Title: Uncharacterized protein (TGGT1_252870) in Toxoplasma gondii

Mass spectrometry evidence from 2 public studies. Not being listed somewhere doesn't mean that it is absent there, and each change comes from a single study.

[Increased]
* Toxoplasma gondii tachyzoites (RH dKU80 background) complemented with TgPRO, grown in human fibroblasts and isolated; 1% oxygen vs 21% oxygen, in parasites with wild-type TgPRO: 1.4-fold (n=3)
* Toxoplasma gondii tachyzoites (RH dKU80 background) complemented with TgPRO, grown in human fibroblasts and isolated; 1% oxygen vs 21% oxygen, in parasites with RNA-binding-deficient TgPRO mutant: 1.3-fold (n=3)

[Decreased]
* Toxoplasma gondii GT1 tachyzoites purified from infected human foreskin fibroblast cultures; iron depletion (deferoxamine) vs control: 2.1-fold (n=3)